**NUDT16L1 – Tudor-interacting repair regulator protein, Gallus gallus**

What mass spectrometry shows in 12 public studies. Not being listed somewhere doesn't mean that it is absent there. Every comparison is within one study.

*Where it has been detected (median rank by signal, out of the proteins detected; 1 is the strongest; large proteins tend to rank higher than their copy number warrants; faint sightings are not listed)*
DT40 cells	#140 of 5100 (2 studies, 130 to 150)
DF-1 cells (Gallus gallus with Infectious bursal disease virus)	#110 of 2900 (1 study)
DF-1 cells	#120 of 2800 (1 study)
chondrogenic micromass culture	#210 of 5900 (1 study)
midbrain	#210 of 5800 (1 study)
brain	#290 of 6300 (1 study)
egg tooth	#320 of 1400 (1 study)
upper beak epithelium	#330 of 1500 (1 study)
liver	#660 of 5300 (1 study)
breast muscle	#340 of 1300 (1 study)
bursa of Fabricius (Gallus gallus with Reticuloendotheliosis virus)	#1100 of 5600 (1 study)
skeletal muscle	#540 of 1000 (1 study)
embryonic fibroblasts	#1200 of 2300 (1 study)

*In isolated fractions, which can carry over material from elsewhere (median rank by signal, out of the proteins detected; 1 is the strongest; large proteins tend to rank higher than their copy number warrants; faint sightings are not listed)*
DT40 cells, chromatin	#540 of 4200 (1 study)